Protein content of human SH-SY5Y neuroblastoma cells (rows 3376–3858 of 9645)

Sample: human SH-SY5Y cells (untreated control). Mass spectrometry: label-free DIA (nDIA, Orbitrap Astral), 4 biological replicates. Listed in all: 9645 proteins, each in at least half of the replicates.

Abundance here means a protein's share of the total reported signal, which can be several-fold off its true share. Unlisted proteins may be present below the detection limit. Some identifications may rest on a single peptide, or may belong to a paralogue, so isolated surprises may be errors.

| symbol | protein name | abundance (ppm) |
| --- | --- | --- |
| MVD | Diphosphomevalonate decarboxylase | 36 |
| RRAGB | Ras-related GTP-binding protein B | 36 |
| CASTOR1 | Cytosolic arginine sensor for mTORC1 subunit 1 | 36 |
| CASP7 | Caspase-7 | 36 |
| ZWILCH | Protein zwilch homolog | 36 |
| AK5 | Adenylate kinase isoenzyme 5 | 36 |
| PAK4 | Serine/threonine-protein kinase PAK 4 | 36 |
| DAP | Death-associated protein 1 | 36 |
| DLGAP4 | Disks large-associated protein 4 | 36 |
| HSF1 | Heat shock factor protein 1 | 36 |
| RAB4B | Ras-related protein Rab-4B | 36 |
| GOLM2 | Protein GOLM2 | 36 |
| NEFM | Neurofilament medium polypeptide | 36 |
| USP3 | Ubiquitin carboxyl-terminal hydrolase 3 | 36 |
| EXOC6B | Exocyst complex component 6B | 36 |
| LRPAP1 | Alpha-2-macroglobulin receptor-associated protein | 36 |
| VPS11 | Vacuolar protein sorting-associated protein 11 homolog | 36 |
| PPP6R1 | Serine/threonine-protein phosphatase 6 regulatory subunit 1 | 36 |
| MT-ND3 | NADH-ubiquinone oxidoreductase chain 3 | 36 |
| SELENOI | Ethanolaminephosphotransferase 1 | 36 |
| DUSP3 | Dual specificity protein phosphatase 3 | 36 |
| RPP38 | Ribonuclease P protein subunit p38 | 36 |
| EIF4E2 | Eukaryotic translation initiation factor 4E type 2 | 36 |
| LPCAT3 | Lysophospholipid acyltransferase 5 | 36 |
| M6PR | Cation-dependent mannose-6-phosphate receptor | 36 |
| BTAF1 | TATA-binding protein-associated factor 172 | 36 |
| RANBP6 | Ran-binding protein 6 | 36 |
| BCL2L1 | Bcl-2-like protein 1 | 36 |
| CDCA7L | Cell division cycle-associated 7-like protein | 36 |
| POU2F1 | POU domain, class 2, transcription factor 1 | 36 |
| NEDD4L | E3 ubiquitin-protein ligase NEDD4-like | 36 |
| P3H4 | Endoplasmic reticulum protein SC65 | 36 |
| ORC5 | Origin recognition complex subunit 5 | 36 |
| SCPEP1 | Retinoid-inducible serine carboxypeptidase | 36 |
| CROCC | Rootletin | 36 |
| PET100 | Protein PET100 homolog, mitochondrial | 36 |
| PRUNE1 | Exopolyphosphatase PRUNE1 | 36 |
| RAB22A | Ras-related protein Rab-22A | 36 |
| RIOX2 | Ribosomal oxygenase 2 | 36 |
| ARL6IP4 | ADP-ribosylation factor-like protein 6-interacting protein 4 | 36 |
| GOPC | Golgi-associated PDZ and coiled-coil motif-containing protein | 36 |
| TMEM230 | Transmembrane protein 230 | 36 |
| ADAM17 | Disintegrin and metalloproteinase domain-containing protein 17 | 36 |
| C9orf78 | Splicing factor C9orf78 | 35 |
| AGPAT3 | 1-acyl-sn-glycerol-3-phosphate acyltransferase gamma | 35 |
| FKBP15 | FK506-binding protein 15 | 35 |
| MEAK7 | MTOR-associated protein MEAK7 | 35 |
| MRPS5 | Small ribosomal subunit protein uS5m | 35 |
| INTS7 | Integrator complex subunit 7 | 35 |
| FAM114A2 | Protein FAM114A2 | 35 |
| COG7 | Conserved oligomeric Golgi complex subunit 7 | 35 |
| MRPS11 | Small ribosomal subunit protein uS11m | 35 |
| GTPBP10 | GTP-binding protein 10 | 35 |
| ZC2HC1A | Zinc finger C2HC domain-containing protein 1A | 35 |
| AKT1 | RAC-alpha serine/threonine-protein kinase | 35 |
| TONSL | Tonsoku-like protein | 35 |
| THADA | tRNA (32-2'-O)-methyltransferase regulator THADA | 35 |
| RMND1 | Required for meiotic nuclear division protein 1 homolog | 35 |
| PHF2 | Lysine-specific demethylase PHF2 | 35 |
| CLIP2 | CAP-Gly domain-containing linker protein 2 | 35 |
| PPIL2 | RING-type E3 ubiquitin-protein ligase PPIL2 | 35 |
| ACSL4 | Long-chain-fatty-acid--CoA ligase 4 | 35 |
| NUFIP2 | FMR1-interacting protein NUFIP2 | 35 |
| DPH1 | 2-(3-amino-3-carboxypropyl)histidine synthase subunit 1 | 35 |
| CREB1 | Cyclic AMP-responsive element-binding protein 1 | 35 |
| MECP2 | Methyl-CpG-binding protein 2 | 35 |
| ATG9A | Autophagy-related protein 9A | 35 |
| FIGNL1 | Fidgetin-like protein 1 | 35 |
| LMAN2L | VIP36-like protein | 35 |
| NUDT19 | Acyl-coenzyme A diphosphatase NUDT19 | 35 |
| HMMR | Hyaluronan mediated motility receptor | 35 |
| MYCBP2 | E3 ubiquitin-protein ligase MYCBP2 | 35 |
| NUB1 | NEDD8 ultimate buster 1 | 35 |
| PHC2 | Polyhomeotic-like protein 2 | 35 |
| STEEP1 | STING ER exit protein | 35 |
| FAM91A1 | Protein FAM91A1 | 35 |
| MED12 | Mediator of RNA polymerase II transcription subunit 12 | 35 |
| BCAT2 | Branched-chain-amino-acid aminotransferase, mitochondrial | 35 |
| LGALS3BP | Galectin-3-binding protein | 35 |
| ZMYM4 | Zinc finger MYM-type protein 4 | 35 |
| POLA2 | DNA polymerase alpha subunit B | 35 |
| NSD2 | Histone-lysine N-methyltransferase NSD2 | 35 |
| PXMP2 | Peroxisomal membrane protein 2 | 35 |
| PEX11B | Peroxisomal membrane protein 11B | 35 |
| DLGAP5 | Disks large-associated protein 5 | 35 |
| VPS35L | VPS35 endosomal protein-sorting factor-like | 35 |
| SIX3 | Homeobox protein SIX3 | 35 |
| MSH3 | DNA mismatch repair protein Msh3 | 35 |
| CDC16 | Cell division cycle protein 16 homolog | 35 |
| REXO2 | Oligoribonuclease, mitochondrial | 35 |
| STK3 | Serine/threonine-protein kinase 3 | 35 |
| GTF2A2 | Transcription initiation factor IIA subunit 2 | 35 |
| MYO18A | Unconventional myosin-XVIIIa | 35 |
| PLS1 | Plastin-1 | 35 |
| DENND10P1 | Putative DENN domain-containing protein 10 B | 35 |
| ALKBH4 | Alpha-ketoglutarate-dependent dioxygenase alkB homolog 4 | 35 |
| TMEM165 | Putative divalent cation/proton antiporter TMEM165 | 35 |
| EXOC6 | Exocyst complex component 6 | 35 |
| VMP1 | Vacuole membrane protein 1 | 35 |
| MRPS14 | Small ribosomal subunit protein uS14m | 35 |
| TBL1X | F-box-like/WD repeat-containing protein TBL1X | 35 |
| RAB27A | Ras-related protein Rab-27A | 35 |
| NOSTRIN | Nostrin | 35 |
| KIDINS220 | Kinase D-interacting substrate of 220 kDa | 35 |
| MAIP1 | m-AAA protease-interacting protein 1, mitochondrial | 35 |
| PNKP | Bifunctional polynucleotide phosphatase/kinase | 34 |
| DERPC | Decreased expression in renal and prostate cancer protein | 34 |
| ADNP2 | Activity-dependent neuroprotector homeobox protein 2 | 34 |
| ALDH5A1 | Succinate-semialdehyde dehydrogenase, mitochondrial | 34 |
| GPX7 | Glutathione peroxidase 7 | 34 |
| SCO2 | Protein SCO2 homolog, mitochondrial | 34 |
| DBT | Lipoamide acyltransferase component of branched-chain alpha-keto acid dehydrogenase complex, mitochondrial | 34 |
| MED24 | Mediator of RNA polymerase II transcription subunit 24 | 34 |
| PCYOX1L | Prenylcysteine oxidase 1-like | 34 |
| TRIP10 | Cdc42-interacting protein 4 | 34 |
| BRK1 | Protein BRICK1 | 34 |
| TRAPPC1 | Trafficking protein particle complex subunit 1 | 34 |
| AASS | Alpha-aminoadipic semialdehyde synthase, mitochondrial | 34 |
| CKAP2 | Cytoskeleton-associated protein 2 | 34 |
| PMS2 | Mismatch repair endonuclease PMS2 | 34 |
| INTS5 | Integrator complex subunit 5 | 34 |
| HSDL2 | Hydroxysteroid dehydrogenase-like protein 2 | 34 |
| NDUFB6 | NADH dehydrogenase [ubiquinone] 1 beta subcomplex subunit 6 | 34 |
| CLP1 | Polyribonucleotide 5'-hydroxyl-kinase Clp1 | 34 |
| SPOUT1 | 28S rRNA (uridine-N(3))-methyltransferase | 34 |
| UNK | RING finger protein unkempt homolog | 34 |
| MYPN | Myopalladin | 34 |
| COG5 | Conserved oligomeric Golgi complex subunit 5 | 34 |
| COX19 | Cytochrome c oxidase assembly protein COX19 | 34 |
| NUP58 | Nucleoporin p58/p45 | 34 |
| CHEK1 | Serine/threonine-protein kinase Chk1 | 34 |
| MAFG | Transcription factor MafG | 34 |
| TOMM5 | Mitochondrial import receptor subunit TOM5 homolog | 34 |
| ATG7 | Ubiquitin-like modifier-activating enzyme ATG7 | 34 |
| GMPR2 | GMP reductase 2 | 34 |
| SLBP | Histone RNA hairpin-binding protein | 34 |
| HRAS | GTPase HRas | 34 |
| PI4K2A | Phosphatidylinositol 4-kinase type 2-alpha | 34 |
| HIGD1A | HIG1 domain family member 1A, mitochondrial | 34 |
| ARMC1 | Armadillo repeat-containing protein 1 | 34 |
| DOCK6 | Dedicator of cytokinesis protein 6 | 34 |
| Mgu | Uroporphyrinogen-III synthase | 34 |
| KIAA1143 | Uncharacterized protein KIAA1143 | 34 |
| PRORP | Mitochondrial ribonuclease P catalytic subunit | 34 |
| TJP2 | Tight junction protein 2 | 34 |
| RABEP2 | Rab GTPase-binding effector protein 2 | 34 |
| ANKHD1 | Ankyrin repeat and KH domain-containing protein 1 | 34 |
| ARHGEF11 | Rho guanine nucleotide exchange factor 11 | 34 |
| TELO2 | Telomere length regulation protein TEL2 homolog | 34 |
| TMEM205 | Transmembrane protein 205 | 34 |
| PPP2R2D | Serine/threonine-protein phosphatase 2A 55 kDa regulatory subunit B delta isoform | 34 |
| PCYT2 | Ethanolamine-phosphate cytidylyltransferase | 34 |
| SF3B5 | Splicing factor 3B subunit 5 | 34 |
| MRPS30 | Large ribosomal subunit protein mL65 | 34 |
| MLYCD | Malonyl-CoA decarboxylase, mitochondrial | 34 |
| NUDT4 | Diphosphoinositol polyphosphate phosphohydrolase 2 | 34 |
| NADK2 | NAD kinase 2, mitochondrial | 34 |
| WDR48 | WD repeat-containing protein 48 | 34 |
| GPHN | Gephyrin | 34 |
| SZRD1 | SUZ RNA-binding domain-containing | 34 |
| GBE1 | 1,4-alpha-glucan-branching enzyme | 34 |
| APIP | Methylthioribulose-1-phosphate dehydratase | 34 |
| SRR | Serine racemase | 34 |
| YIPF3 | Protein YIPF3 | 34 |
| TCF12 | Transcription factor 12 | 34 |
| RNF213 | E3 ubiquitin-protein ligase RNF213 | 34 |
| CYBC1 | Cytochrome b-245 chaperone 1 | 34 |
| ZNF687 | Zinc finger protein 687 | 34 |
| KIFBP | KIF-binding protein | 34 |
| CDYL | Chromodomain Y-like protein | 34 |
| ASPH | Aspartyl/asparaginyl beta-hydroxylase | 34 |
| ELOVL5 | Very long chain fatty acid elongase 5 | 34 |
| GPD1L | Glycerol-3-phosphate dehydrogenase 1-like protein | 34 |
| SDF2 | Stromal cell-derived factor 2 | 34 |
| ARID1B | AT-rich interactive domain-containing protein 1B | 34 |
| APPL2 | DCC-interacting protein 13-beta | 34 |
| SYNPO | Synaptopodin | 33 |
| MTHFR | Methylenetetrahydrofolate reductase (NADPH) | 33 |
| RTN1 | Reticulon-1 | 33 |
| TRIM24 | Transcription intermediary factor 1-alpha | 33 |
| ITGA1 | Integrin alpha-1 | 33 |
| MRPL33 | Large ribosomal subunit protein bL33m | 33 |
| ITGAV | Integrin alpha-V | 33 |
| TRAF6 | TNF receptor-associated factor 6 | 33 |
| TMEM14C | Transmembrane protein 14C | 33 |
| ARMCX3 | Armadillo repeat-containing X-linked protein 3 | 33 |
| CASTOR2 | Cytosolic arginine sensor for mTORC1 subunit 2 | 33 |
| ELMOD2 | ELMO domain-containing protein 2 | 33 |
| UBE4B | Ubiquitin conjugation factor E4 B | 33 |
| POLR1F | DNA-directed RNA polymerase I subunit RPA43 | 33 |
| URI1 | Unconventional prefoldin RPB5 interactor 1 | 33 |
| NGDN | Neuroguidin | 33 |
| TEX264 | Testis-expressed protein 264 | 33 |
| ITSN1 | Intersectin-1 | 33 |
| C17orf75 | Protein Njmu-R1 | 33 |
| CHMP6 | Charged multivesicular body protein 6 | 33 |
| TMTC3 | Protein O-mannosyl-transferase TMTC3 | 33 |
| FANCD2 | Fanconi anemia group D2 protein | 33 |
| ELOA | Elongin-A | 33 |
| IFT25 | Intraflagellar transport protein 25 homolog | 33 |
| INTS1 | Integrator complex subunit 1 | 33 |
| CHUK | Inhibitor of nuclear factor kappa-B kinase subunit alpha | 33 |
| MRPS24 | Small ribosomal subunit protein uS3m | 33 |
| ARHGEF40 | Rho guanine nucleotide exchange factor 40 | 33 |
| RABGEF1 | Rab5 GDP/GTP exchange factor | 33 |
| COG2 | Conserved oligomeric Golgi complex subunit 2 | 33 |
| PYCR3 | Pyrroline-5-carboxylate reductase 3 | 33 |
| TIMM21 | Mitochondrial import inner membrane translocase subunit Tim21 | 33 |
| ACBD6 | Acyl-CoA-binding domain-containing protein 6 | 33 |
| L2HGDH | L-2-hydroxyglutarate dehydrogenase, mitochondrial | 33 |
| TMED1 | Transmembrane emp24 domain-containing protein 1 | 33 |
| EYA3 | Protein phosphatase EYA3 | 33 |
| MCCC1 | Methylcrotonoyl-CoA carboxylase subunit alpha, mitochondrial | 33 |
| FTSJ1 | tRNA (cytidine(32)/guanosine(34)-2'-O)-methyltransferase | 33 |
| MRPS12 | Small ribosomal subunit protein uS12m | 33 |
| ERG28 | Ergosterol biosynthetic protein 28 homolog | 33 |
| ADD3 | Gamma-adducin | 33 |
| EGFR | Epidermal growth factor receptor | 33 |
| EP400 | E1A-binding protein p400 | 33 |
| SCAMP2 | Secretory carrier-associated membrane protein 2 | 33 |
| MAGT1 | Dolichyl-diphosphooligosaccharide--protein glycosyltransferase subunit MAGT1 | 33 |
| UBL4A | Ubiquitin-like protein 4A | 33 |
| ACSF2 | Medium-chain acyl-CoA ligase ACSF2, mitochondrial | 33 |
| CCDC134 | Coiled-coil domain-containing protein 134 | 33 |
| GINS3 | DNA replication complex GINS protein PSF3 | 33 |
| SYVN1 | E3 ubiquitin-protein ligase synoviolin | 33 |
| COG4 | Conserved oligomeric Golgi complex subunit 4 | 33 |
| SMURF1 | E3 ubiquitin-protein ligase SMURF1 | 33 |
| FAM133B | Protein FAM133B | 33 |
| ANK2 | Ankyrin-2 | 33 |
| SLCO2A1 | Solute carrier organic anion transporter family member 2A1 | 33 |
| NARF | Nuclear prelamin A recognition factor | 33 |
| AKAP9 | A-kinase anchor protein 9 | 33 |
| INTS4 | Integrator complex subunit 4 | 33 |
| SPEN | Msx2-interacting protein | 33 |
| ITGAE | Integrin alpha-E | 33 |
| KIF1A | Kinesin-like protein KIF1A | 33 |
| RABL3 | Rab-like protein 3 | 33 |
| SHOC2 | Leucine-rich repeat protein SHOC-2 | 33 |
| NFIB | Nuclear factor 1 B-type | 33 |
| ICMT | Protein-S-isoprenylcysteine O-methyltransferase | 33 |
| PTPN2 | Tyrosine-protein phosphatase non-receptor type 2 | 33 |
| FASTKD5 | FAST kinase domain-containing protein 5, mitochondrial | 33 |
| CBFB | Core-binding factor subunit beta | 33 |
| NUCB2 | Nucleobindin-2 | 33 |
| SLC30A9 | Proton-coupled zinc antiporter SLC30A9, mitochondrial | 33 |
| UTP6 | U3 small nucleolar RNA-associated protein 6 homolog | 33 |
| SRBD1 | S1 RNA-binding domain-containing protein 1 | 33 |
| ANAPC2 | Anaphase-promoting complex subunit 2 | 33 |
| EARS2 | Nondiscriminating glutamyl-tRNA synthetase EARS2, mitochondrial | 33 |
| MTMR2 | Phosphatidylinositol-3,5-bisphosphate 3-phosphatase MTMR2 | 33 |
| ITGB5 | Integrin beta-5 | 33 |
| SACS | Sacsin | 32 |
| OSBPL11 | Oxysterol-binding protein-related protein 11 | 32 |
| SNX12 | Sorting nexin-12 | 32 |
| ACOT8 | Acyl-coenzyme A thioesterase 8 | 32 |
| RBM33 | RNA-binding protein 33 | 32 |
| CHP1 | Calcineurin B homologous protein 1 | 32 |
| FAM20B | Glycosaminoglycan xylosylkinase | 32 |
| CTNNA2 | Catenin alpha-2 | 32 |
| COQ8A | Atypical kinase COQ8A, mitochondrial | 32 |
| DVL2 | Segment polarity protein dishevelled homolog DVL-2 | 32 |
| SLITRK5 | SLIT and NTRK-like protein 5 | 32 |
| COMMD10 | COMM domain-containing protein 10 | 32 |
| TOMM6 | Mitochondrial import receptor subunit TOM6 homolog | 32 |
| SCML2 | Sex comb on midleg-like protein 2 | 32 |
| PRRC2B | Protein PRRC2B | 32 |
| COASY | Bifunctional coenzyme A synthase | 32 |
| ISCA2 | Iron-sulfur cluster assembly 2 homolog, mitochondrial | 32 |
| TTI2 | TELO2-interacting protein 2 | 32 |
| PUDP | Pseudouridine-5'-phosphatase | 32 |
| ACAA1 | 3-ketoacyl-CoA thiolase, peroxisomal | 32 |
| CD276 | CD276 antigen | 32 |
| STK25 | Serine/threonine-protein kinase 25 | 32 |
| RNF185 | E3 ubiquitin-protein ligase RNF185 | 32 |
| IDH3G | Isocitrate dehydrogenase [NAD] subunit gamma, mitochondrial | 32 |
| YY1 | Transcriptional repressor protein YY1 | 32 |
| CDC42BPB | Serine/threonine-protein kinase MRCK beta | 32 |
| TXN2 | Thioredoxin, mitochondrial | 32 |
| ANKRD28 | Serine/threonine-protein phosphatase 6 regulatory ankyrin repeat subunit A | 32 |
| KDSR | 3-ketodihydrosphingosine reductase | 32 |
| MED22 | Mediator of RNA polymerase II transcription subunit 22 | 32 |
| CLCC1 | Chloride channel CLIC-like protein 1 | 32 |
| ALDH1A2 | Retinal dehydrogenase 2 | 32 |
| COMMD3 | COMM domain-containing protein 3 | 32 |
| TTK | Dual specificity protein kinase TTK | 32 |
| STK10 | Serine/threonine-protein kinase 10 | 32 |
| POLR1G | DNA-directed RNA polymerase I subunit RPA34 | 32 |
| CCNB1 | G2/mitotic-specific cyclin-B1 | 32 |
| ATXN3 | Ataxin-3 | 32 |
| DHODH | Dihydroorotate dehydrogenase (quinone), mitochondrial | 32 |
| MT-CO1 | Cytochrome c oxidase subunit 1 | 32 |
| SLC39A6 | Zinc transporter ZIP6 | 32 |
| BACC1 | BPTF-associated chromatin complex component 1 | 32 |
| ISCA1 | Iron-sulfur cluster assembly 1 homolog, mitochondrial | 32 |
| PCNX4 | Pecanex-like protein 4 | 32 |
| TRIO | Triple functional domain protein | 32 |
| BCL7B | B-cell CLL/lymphoma 7 protein family member B | 32 |
| GGCX | Vitamin K-dependent gamma-carboxylase | 32 |
| ECSIT | Evolutionarily conserved signaling intermediate in Toll pathway, mitochondrial | 32 |
| ACAP1 | Arf-GAP with coiled-coil, ANK repeat and PH domain-containing protein 1 | 32 |
| GMNN | Geminin | 32 |
| TMEM245 | Transmembrane protein 245 | 32 |
| WDR91 | WD repeat-containing protein 91 | 32 |
| EPN2 | Epsin-2 | 32 |
| PPFIBP2 | Liprin-beta-2 | 32 |
| HGH1 | Protein HGH1 homolog | 32 |
| ABHD11 | sn-1-specific diacylglycerol lipase ABHD11 | 32 |
| TOX3 | TOX high mobility group box family member 3 | 32 |
| CDC123 | Translation initiation factor eIF2 assembly protein | 32 |
| ERBIN | Erbin | 32 |
| RTF2 | Replication termination factor 2 | 32 |
| SUGP1 | SURP and G-patch domain-containing protein 1 | 32 |
| HCFC2 | Host cell factor 2 | 32 |
| CENPC | Centromere protein C | 32 |
| TRAM1 | Translocating chain-associated membrane protein 1 | 31 |
| HIP1 | Huntingtin-interacting protein 1 | 31 |
| TXNRD2 | Thioredoxin reductase 2, mitochondrial | 31 |
| MRPS18B | Small ribosomal subunit protein mS40 | 31 |
| CD99 | CD99 antigen | 31 |
| GTPBP1 | GTP-binding protein 1 | 31 |
| CCDC71L | Coiled-coil domain-containing protein 71L | 31 |
| NDUFB5 | NADH dehydrogenase [ubiquinone] 1 beta subcomplex subunit 5, mitochondrial | 31 |
| ARRB1 | Beta-arrestin-1 | 31 |
| KAT8 | Histone acetyltransferase KAT8 | 31 |
| RRP7A | Ribosomal RNA-processing protein 7 homolog A | 31 |
| SHPRH | E3 ubiquitin-protein ligase SHPRH | 31 |
| TTI1 | TELO2-interacting protein 1 homolog | 31 |
| SUZ12 | Polycomb protein SUZ12 | 31 |
| STIM1 | Stromal interaction molecule 1 | 31 |
| EPB41L3 | Band 4.1-like protein 3 | 31 |
| ARAF | Serine/threonine-protein kinase A-Raf | 31 |
| ANAPC5 | Anaphase-promoting complex subunit 5 | 31 |
| TRAPPC5 | Trafficking protein particle complex subunit 5 | 31 |
| WASHC2A | WASH complex subunit 2A | 31 |
| KIF15 | Kinesin-like protein KIF15 | 31 |
| CMTR1 | Cap-specific mRNA (nucleoside-2'-O-)-methyltransferase 1 | 31 |
| CISD3 | CDGSH iron-sulfur domain-containing protein 3, mitochondrial | 31 |
| ATPAF2 | ATP synthase mitochondrial F1 complex assembly factor 2 | 31 |
| SQSTM1 | Sequestosome-1 | 31 |
| FN3K | Fructosamine-3-kinase | 31 |
| GABPA | GA-binding protein alpha chain | 31 |
| PPP4R2 | Serine/threonine-protein phosphatase 4 regulatory subunit 2 | 31 |
| SPNS1 | Protein spinster homolog 1 | 31 |
| DPAGT1 | UDP-N-acetylglucosamine--dolichyl-phosphate N-acetylglucosaminephosphotransferase | 31 |
| TMEM167A | Protein kish-A | 31 |
| SUDS3 | Sin3 histone deacetylase corepressor complex component SDS3 | 31 |
| DNAJC13 | DnaJ homolog subfamily C member 13 | 31 |
| MZT2B | Mitotic-spindle organizing protein 2B | 31 |
| MOB2 | MOB kinase activator 2 | 31 |
| TMOD1 | Tropomodulin-1 | 31 |
| EHMT1 | Histone-lysine N-methyltransferase EHMT1 | 31 |
| WAPL | Wings apart-like protein homolog | 31 |
| TRIP4 | Activating signal cointegrator 1 | 31 |
| SLX9 | Ribosome biogenesis protein SLX9 homolog | 31 |
| TUBA4A | Tubulin alpha-4A chain | 31 |
| GINS1 | DNA replication complex GINS protein PSF1 | 31 |
| MIPEP | Mitochondrial intermediate peptidase | 31 |
| TSPO | Translocator protein | 31 |
| RAP2B | Ras-related protein Rap-2b | 31 |
| TACC3 | Transforming acidic coiled-coil-containing protein 3 | 31 |
| UPF3B | Regulator of nonsense transcripts 3B | 31 |
| PATL1 | Protein PAT1 homolog 1 | 31 |
| MIOS | GATOR2 complex protein MIOS | 31 |
| ERI3 | ERI1 exoribonuclease 3 | 31 |
| PARG | Poly(ADP-ribose) glycohydrolase | 31 |
| CHMP3 | Charged multivesicular body protein 3 | 31 |
| ORMDL1 | ORM1-like protein 1 | 31 |
| SMAP2 | Stromal membrane-associated protein 2 | 31 |
| MBD2 | Methyl-CpG-binding domain protein 2 | 31 |
| COMMD9 | COMM domain-containing protein 9 | 31 |
| NSA2 | Ribosome biogenesis protein NSA2 homolog | 31 |
| AGO2 | Protein argonaute-2 | 31 |
| PHF10 | PHD finger protein 10 | 31 |
| VIRMA | Protein virilizer homolog | 31 |
| CAMSAP2 | Calmodulin-regulated spectrin-associated protein 2 | 31 |
| POLR3C | DNA-directed RNA polymerase III subunit RPC3 | 31 |
| ALG3 | Dol-P-Man:Man(5)GlcNAc(2)-PP-Dol alpha-1,3-mannosyltransferase | 31 |
| FASTKD2 | FAST kinase domain-containing protein 2, mitochondrial | 31 |
| PHF3 | PHD finger protein 3 | 31 |
| GATB | Glutamyl-tRNA(Gln) amidotransferase subunit B, mitochondrial | 30 |
| VPS33B | Vacuolar protein sorting-associated protein 33B | 30 |
| TPRKB | EKC/KEOPS complex subunit TPRKB | 30 |
| GPR89A/GPR89B | Golgi pH regulator A | 30 |
| TPMT | Thiopurine S-methyltransferase | 30 |
| ABCC1 | Multidrug resistance-associated protein 1 | 30 |
| NFKB1 | Nuclear factor NF-kappa-B p105 subunit | 30 |
| BABAM1 | BRISC and BRCA1-A complex member 1 | 30 |
| SSU72 | RNA polymerase II subunit A C-terminal domain phosphatase SSU72 | 30 |
| LDB1 | LIM domain-binding protein 1 | 30 |
| GOLGB1 | Golgin subfamily B member 1 | 30 |
| C8orf82 | UPF0598 protein C8orf82 | 30 |
| ERCC3 | General transcription and DNA repair factor IIH helicase/translocase subunit XPB | 30 |
| SCRN3 | Secernin-3 | 30 |
| DHX40 | Probable ATP-dependent RNA helicase DHX40 | 30 |
| DECR2 | Peroxisomal 2,4-dienoyl-CoA reductase [(3E)-enoyl-CoA-producing] | 30 |
| CTDP1 | RNA polymerase II subunit A C-terminal domain phosphatase | 30 |
| RACGAP1 | Rac GTPase-activating protein 1 | 30 |
| APP | Amyloid-beta precursor protein | 30 |
| PACS1 | Phosphofurin acidic cluster sorting protein 1 | 30 |
| SRA1 | Steroid receptor RNA activator 1 | 30 |
| CBLL1 | E3 ubiquitin-protein ligase Hakai | 30 |
| ASL | Argininosuccinate lyase | 30 |
| ZMIZ2 | Zinc finger MIZ domain-containing protein 2 | 30 |
| RARS2 | Probable arginine--tRNA ligase, mitochondrial | 30 |
| TDP2 | Tyrosyl-DNA phosphodiesterase 2 | 30 |
| XXYLT1 | Xyloside xylosyltransferase 1 | 30 |
| PANK4 | 4'-phosphopantetheine phosphatase | 30 |
| ERAL1 | GTPase Era, mitochondrial | 30 |
| SCAF11 | Protein SCAF11 | 30 |
| PHF14 | PHD finger protein 14 | 30 |
| TRMT2A | tRNA (uracil-5-)-methyltransferase homolog A | 30 |
| CTSK | Cathepsin K | 30 |
| EHMT2 | Histone-lysine N-methyltransferase EHMT2 | 30 |
| BRAT1 | Integrator complex assembly factor BRAT1 | 30 |
| CXorf38 | Uncharacterized protein CXorf38 | 30 |
| ERGIC2 | Endoplasmic reticulum-Golgi intermediate compartment protein 2 | 30 |
| POLR3F | DNA-directed RNA polymerase III subunit RPC6 | 30 |
| GTF2E2 | Transcription initiation factor IIE subunit beta | 30 |
| CHCHD5 | Coiled-coil-helix-coiled-coil-helix domain-containing protein 5 | 30 |
| HIKESHI | Protein Hikeshi | 30 |
| SLC30A7 | Zinc transporter 7 | 30 |
| CHGB | Secretogranin-1 | 30 |
| XPO6 | Exportin-6 | 30 |
| GSTA3 | Glutathione S-transferase A3 | 30 |
| NRF1 | Nuclear respiratory factor 1 | 30 |
| EPN3 | Epsin-3 | 30 |
| HMGCL | Hydroxymethylglutaryl-CoA lyase, mitochondrial | 30 |
| MNAT1 | CDK-activating kinase assembly factor MAT1 | 30 |
| TBC1D23 | TBC1 domain family member 23 | 30 |
| TRUB1 | Pseudouridylate synthase TRUB1 | 30 |
| STK38 | Serine/threonine-protein kinase 38 | 30 |
| FOXP1 | Forkhead box protein P1 | 30 |
| GALNT7 | N-acetylgalactosaminyltransferase 7 | 30 |
| MED17 | Mediator of RNA polymerase II transcription subunit 17 | 30 |
| RSRC2 | Arginine/serine-rich coiled-coil protein 2 | 30 |
| NCK2 | Cytoplasmic protein NCK2 | 30 |
| UBAC2 | Ubiquitin-associated domain-containing protein 2 | 30 |
| PALMD | Palmdelphin | 30 |
| LTN1 | E3 ubiquitin-protein ligase listerin | 30 |
| GPAA1 | GPI-anchor transamidase component GPAA1 | 30 |
| TTC27 | Tetratricopeptide repeat protein 27 | 30 |
| UBE2A | Ubiquitin-conjugating enzyme E2 A | 30 |
| TRMT1 | tRNA (guanine(26)-N(2))-dimethyltransferase | 30 |
| EIF1AD | Probable RNA-binding protein EIF1AD | 30 |
| CCDC50 | Coiled-coil domain-containing protein 50 | 30 |
| ARIH2 | E3 ubiquitin-protein ligase ARIH2 | 30 |
| CCND1 | G1/S-specific cyclin-D1 | 30 |
| KCTD15 | BTB/POZ domain-containing protein KCTD15 | 30 |
| CETN1 | Centrin-1 | 30 |
| PRC1 | Protein regulator of cytokinesis 1 | 30 |
| ARFIP2 | Arfaptin-2 | 30 |
| ZAP70 | Tyrosine-protein kinase ZAP-70 | 30 |
| ANLN | Anillin | 30 |
| SEL1L | Protein sel-1 homolog 1 | 30 |
| ZFPL1 | Zinc finger protein-like 1 | 30 |
| TASOR | Protein TASOR | 29 |
| PHRF1 | PHD and RING finger domain-containing protein 1 | 29 |
| WIPF1 | WAS/WASL-interacting protein family member 1 | 29 |
| SMG8 | Nonsense-mediated mRNA decay factor SMG8 | 29 |
| SMCR8 | Guanine nucleotide exchange protein SMCR8 | 29 |
| ANAPC1 | Anaphase-promoting complex subunit 1 | 29 |
| MFN2 | Mitofusin-2 | 29 |
| OTULIN | Ubiquitin thioesterase otulin | 29 |
| RING1 | E3 ubiquitin-protein ligase RING1 | 29 |
| B3GALT6 | Beta-1,3-galactosyltransferase 6 | 29 |
| COA4 | Cytochrome c oxidase assembly factor 4 homolog, mitochondrial | 29 |
| OAS3 | 2'-5'-oligoadenylate synthase 3 | 29 |
| DIS3L2 | DIS3-like exonuclease 2 | 29 |
| MOCS2 | Molybdopterin synthase catalytic subunit | 29 |
| CUSTOS | Protein CUSTOS | 29 |
| EMC8 | ER membrane protein complex subunit 8 | 29 |
| CNOT6 | CCR4-NOT transcription complex subunit 6 | 29 |
| ALAD | Delta-aminolevulinic acid dehydratase | 29 |
| ATP5F1E/ATP5F1EP2 | ATP synthase F(1) complex subunit epsilon, mitochondrial | 29 |
| MAPK14 | Mitogen-activated protein kinase 14 | 29 |
| STX5 | Syntaxin-5 | 29 |
| GMDS | GDP-mannose 4,6 dehydratase | 29 |
| UQCC1 | Ubiquinol-cytochrome c reductase complex assembly factor 1 | 29 |
| NEK7 | Serine/threonine-protein kinase Nek7 | 29 |
| SMARCD2 | SWI/SNF-related matrix-associated actin-dependent regulator of chromatin subfamily D member 2 | 29 |
| HAUS6 | HAUS augmin-like complex subunit 6 | 29 |
| LUZP1 | Leucine zipper protein 1 | 29 |